**1,4-alpha-glucan branching enzyme (LOC100785968), Glycine max**

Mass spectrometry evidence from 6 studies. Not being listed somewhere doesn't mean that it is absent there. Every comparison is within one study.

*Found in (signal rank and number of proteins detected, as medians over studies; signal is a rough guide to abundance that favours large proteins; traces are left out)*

leaf: rank 280 of 4500 (2 studies, 120 to 430)
miso (microbial community with Glycine max): rank 730 of 1200 (1 study)
root: rank 2200 of 5500 (1 study)
alternative protein food: rank 1900 of 4300 (1 study)
seed: rank 2000 of 3500 (1 study)